## Ras-related protein Rab-25 (RAB25) in Bos taurus

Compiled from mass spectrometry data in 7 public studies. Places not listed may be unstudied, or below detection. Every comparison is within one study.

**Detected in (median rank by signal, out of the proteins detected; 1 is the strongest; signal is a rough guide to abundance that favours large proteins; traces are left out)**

* milk somatic cells	#590 of 1500 (1 study)
* rumen epithelium	#1300 of 3000 (1 study)
* blastocyst	#1500 of 2300 (1 study)
* submandibular gland	#1800 of 3100 (1 study)
* anterior pituitary	#2400 of 3800 (1 study)

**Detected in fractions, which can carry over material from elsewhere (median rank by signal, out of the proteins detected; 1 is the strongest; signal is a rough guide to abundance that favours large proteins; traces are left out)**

* milk, extracellular vesicles	#110 of 500 (1 study)
* seminal plasma, extracellular vesicles	#490 of 1800 (1 study)